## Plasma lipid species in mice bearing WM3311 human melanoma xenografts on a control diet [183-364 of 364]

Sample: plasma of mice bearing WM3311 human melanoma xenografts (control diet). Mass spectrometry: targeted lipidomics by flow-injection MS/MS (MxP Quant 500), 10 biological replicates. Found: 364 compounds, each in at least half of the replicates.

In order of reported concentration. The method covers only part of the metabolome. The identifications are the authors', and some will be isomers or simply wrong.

| rank | molecule | found in |
| --- | --- | --- |
| 183 | TG 16:0_28:1 | 10/10 |
| 184 | HexCer 18:1;O2/16:0 | 10/10 |
| 185 | PC O-40:3 | 10/10 |
| 186 | TG 18:2_32:2 | 10/10 |
| 187 | HexCer 18:1;O2/20:0 | 10/10 |
| 188 | TG 22:6_32:1 | 10/10 |
| 189 | PC 30:0 | 10/10 |
| 190 | TG 16:0_33:2 | 10/10 |
| 191 | TG 16:1_36:4 | 10/10 |
| 192 | TG 18:2_35:2 | 10/10 |
| 193 | TG 16:1_38:3 | 10/10 |
| 194 | TG 20:4_32:1 | 10/10 |
| 195 | TG 16:1_32:2 | 10/10 |
| 196 | TG 18:1_35:3 | 10/10 |
| 197 | PC O-42:0 | 10/10 |
| 198 | TG 18:2_30:1 | 10/10 |
| 199 | TG 18:0_30:1 | 10/10 |
| 200 | TG 18:2_33:0 | 10/10 |
| 201 | TG 16:0_37:3 | 10/10 |
| 202 | TG 18:3_34:0 | 10/10 |
| 203 | TG 20:3_32:1 | 10/10 |
| 204 | TG 20:5_34:1 | 10/10 |
| 205 | TG 18:1_30:2 | 10/10 |
| 206 | TG 18:3_32:0 | 10/10 |
| 207 | TG 16:0_35:3 | 10/10 |
| 208 | PC O-34:0 | 10/10 |
| 209 | TG 18:3_36:1 | 10/10 |
| 210 | TG 20:3_32:0 | 10/10 |
| 211 | PC 32:2 | 10/10 |
| 212 | TG 18:1_38:7 | 10/10 |
| 213 | PC O-36:0 | 10/10 |
| 214 | TG 16:0_36:5 | 10/10 |
| 215 | Cer 18:1;O2/24:1 | 10/10 |
| 216 | PC O-42:3 | 10/10 |
| 217 | TG 20:1_30:1 | 10/10 |
| 218 | SM 18:1;O2/16:1;O | 10/10 |
| 219 | TG 17:1_36:3 | 10/10 |
| 220 | TG 18:2_38:4 | 10/10 |
| 221 | TG 16:0_38:7 | 10/10 |
| 222 | TG 16:0_40:8 | 10/10 |
| 223 | TG 18:0_38:6 | 10/10 |
| 224 | PC O-40:2 | 10/10 |
| 225 | PC O-32:1 | 10/10 |
| 226 | TG 18:3_36:3 | 10/10 |
| 227 | TG 17:1_32:1 | 10/10 |
| 228 | TG 20:2_32:1 | 10/10 |
| 229 | TG 18:1_32:3 | 10/10 |
| 230 | TG 18:1_34:4 | 10/10 |
| 231 | TG 16:0_30:2 | 10/10 |
| 232 | TG 18:3_32:1 | 10/10 |
| 233 | TG 17:2_36:4 | 10/10 |
| 234 | TG 17:0_32:1 | 10/10 |
| 235 | HexCer 18:1;O2/24:0 | 10/10 |
| 236 | TG 20:2_32:0 | 10/10 |
| 237 | TG 20:1_32:2 | 10/10 |
| 238 | TG 22:5_32:0 | 10/10 |
| 239 | TG 22:5_32:1 | 10/10 |
| 240 | TG 18:2_38:5 | 10/10 |
| 241 | TG 18:2_28:0 | 10/10 |
| 242 | LPC 24:0 | 10/10 |
| 243 | TG 16:1_38:4 | 10/10 |
| 244 | PC 40:3 | 10/10 |
| 245 | TG 20:5_36:2 | 10/10 |
| 246 | TG 14:0_35:1 | 10/10 |
| 247 | PC O-42:2 | 10/10 |
| 248 | TG 20:3_36:4 | 10/10 |
| 249 | PC O-34:3 | 10/10 |
| 250 | TG 14:0_36:4 | 10/10 |
| 251 | TG 16:0_34:4 | 10/10 |
| 252 | TG 18:0_36:5 | 10/10 |
| 253 | PC 28:1 | 10/10 |
| 254 | PC 42:6 | 10/10 |
| 255 | TG 16:1_38:5 | 10/10 |
| 256 | PC 34:4 | 10/10 |
| 257 | Cer 18:1;O2/24:0 | 10/10 |
| 258 | TG 18:3_38:5 | 10/10 |
| 259 | TG 16:0_32:3 | 10/10 |
| 260 | TG 14:0_32:2 | 10/10 |
| 261 | Cer 18:1;O2/23:0 | 10/10 |
| 262 | TG 16:1_28:0 | 10/10 |
| 263 | TG 14:0_35:2 | 10/10 |
| 264 | TG 18:2_38:6 | 10/10 |
| 265 | HexCer 18:1;O2/18:0 | 10/10 |
| 266 | PC O-42:1 | 10/10 |
| 267 | TG 20:4_36:4 | 10/10 |
| 268 | Cer 18:1;O2/22:0 | 10/10 |
| 269 | TG 18:1_36:6 | 10/10 |
| 270 | TG 17:2_36:2 | 10/10 |
| 271 | TG 18:3_36:4 | 10/10 |
| 272 | TG 17:2_34:3 | 10/10 |
| 273 | TG 17:0_36:4 | 10/10 |
| 274 | TG 17:2_36:3 | 10/10 |
| 275 | TG 17:1_34:3 | 10/10 |
| 276 | TG 20:5_34:2 | 10/10 |
| 277 | PC 40:2 | 10/10 |
| 278 | SM 18:1;O2/24:1;O | 10/10 |
| 279 | TG 18:2_33:2 | 10/10 |
| 280 | TG 18:3_38:6 | 10/10 |
| 281 | TG 17:2_38:5 | 10/10 |
| 282 | TG 20:3_34:3 | 10/10 |
| 283 | TG 17:1_36:4 | 10/10 |
| 284 | TG 20:1_26:1 | 10/10 |
| 285 | TG 20:4_30:0 | 10/10 |
| 286 | TG 20:3_32:2 | 10/10 |
| 287 | PC 36:6 | 10/10 |
| 288 | TG 14:0_38:4 | 10/10 |
| 289 | TG 22:4_34:2 | 10/10 |
| 290 | TG 18:0_38:7 | 10/10 |
| 291 | TG 14:0_38:5 | 10/10 |
| 292 | Hex2Cer 18:1;O2/16:0 | 10/10 |
| 293 | TG 16:0_36:6 | 10/10 |
| 294 | TG 17:0_34:3 | 10/10 |
| 295 | PC O-32:2 | 10/10 |
| 296 | Cer 18:0;O2/24:1 | 9/10 |
| 297 | TG 17:2_34:2 | 10/10 |
| 298 | TG 20:5_36:3 | 10/10 |
| 299 | TG 20:5_34:0 | 10/10 |
| 300 | TG 20:2_34:3 | 10/10 |
| 301 | LPC 28:1 | 10/10 |
| 302 | LPC 26:1 | 10/10 |
| 303 | TG 20:4_34:3 | 10/10 |
| 304 | Cer 18:1;O2/16:0 | 10/10 |
| 305 | TG 22:6_34:3 | 10/10 |
| 306 | TG 18:2_36:5 | 10/10 |
| 307 | LPC 28:0 | 10/10 |
| 308 | LPC 26:0 | 10/10 |
| 309 | PC 42:5 | 10/10 |
| 310 | TG 18:1_33:3 | 10/10 |
| 311 | TG 18:3_30:0 | 10/10 |
| 312 | TG 20:4_32:2 | 10/10 |
| 313 | TG 20:3_36:5 | 10/10 |
| 314 | TG 17:2_38:6 | 10/10 |
| 315 | Cer 18:1;O2/25:0 | 10/10 |
| 316 | TG 20:1_32:3 | 10/10 |
| 317 | Hex3Cer 18:1;O2/16:0 | 10/10 |
| 318 | Cer 18:1;O2/18:0 | 10/10 |
| 319 | TG 18:2_35:3 | 10/10 |
| 320 | TG 18:3_34:3 | 10/10 |
| 321 | TG 20:0_32:3 | 10/10 |
| 322 | PC 42:4 | 10/10 |
| 323 | TG 22:4_32:0 | 10/10 |
| 324 | PC O-30:0 | 10/10 |
| 325 | PC 42:2 | 10/10 |
| 326 | PC 42:0 | 10/10 |
| 327 | TG 22:5_34:3 | 10/10 |
| 328 | PC O-42:4 | 10/10 |
| 329 | TG 16:1_36:5 | 10/10 |
| 330 | Hex2Cer 18:1;O2/18:0 | 10/10 |
| 331 | PC O-44:5 | 10/10 |
| 332 | PC 32:3 | 10/10 |
| 333 | TG 17:1_36:5 | 10/10 |
| 334 | PC 42:1 | 10/10 |
| 335 | Cer 18:1;O2/20:0 | 10/10 |
| 336 | Hex3Cer 18:1;O2/24:1 | 10/10 |
| 337 | PC O-44:6 | 10/10 |
| 338 | TG 18:2_34:4 | 10/10 |
| 339 | Cer 18:0;O2/22:0 | 10/10 |
| 340 | PC O-44:4 | 10/10 |
| 341 | Hex2Cer 18:1;O2/24:1 | 10/10 |
| 342 | TG 20:4_36:5 | 10/10 |
| 343 | Hex2Cer 18:1;O2/22:0 | 10/10 |
| 344 | PC O-44:3 | 10/10 |
| 345 | SM 18:1;O2/20:2 | 10/10 |
| 346 | Hex2Cer 18:1;O2/20:0 | 10/10 |
| 347 | SM 18:1;O2/26:1 | 10/10 |
| 348 | HexCer 18:1;O2/26:1 | 9/10 |
| 349 | Hex3Cer 18:1;O2/26:1 | 9/10 |
| 350 | PC O-30:2 | 10/10 |
| 351 | Hex2Cer 18:1;O2/24:0 | 10/10 |
| 352 | PC 24:0 | 10/10 |
| 353 | Hex3Cer 18:1;O2/18:0 | 10/10 |
| 354 | HexCer 18:1;O2/18:1 | 10/10 |
| 355 | TG 20:0_32:4 | 9/10 |
| 356 | Cer 18:2;O2/24:1 | 10/10 |
| 357 | SM 18:1;O2/26:0 | 10/10 |
| 358 | Cer 18:2;O2/22:0 | 10/10 |
| 359 | Cer 18:2;O2/24:0 | 10/10 |
| 360 | Cer 18:2;O2/23:0 | 10/10 |
| 361 | Hex3Cer 18:1;O2/22:0 | 10/10 |
| 362 | TG 17:1_38:6 | 10/10 |
| 363 | TG 17:1_38:5 | 10/10 |
| 364 | Hex3Cer 18:1;O2/20:0 | 10/10 |